== HARS2 – Histidine--tRNA ligase, Gallus gallus ==

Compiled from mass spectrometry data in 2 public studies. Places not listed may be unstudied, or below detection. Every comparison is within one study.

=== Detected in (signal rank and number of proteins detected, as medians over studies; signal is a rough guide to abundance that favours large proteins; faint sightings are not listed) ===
• midbrain	no. 3900 of 5800 (1 study)

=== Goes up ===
• day 15 vs day 1 of chondrogenic culture, in chondrogenic micromass cultures from chicken embryonic limb bud chondroprogenitor cells: 1.9-fold (n=3)
• day 6 vs day 1 of chondrogenic culture, in chondrogenic micromass cultures from chicken embryonic limb bud chondroprogenitor cells: 1.5-fold (n=3)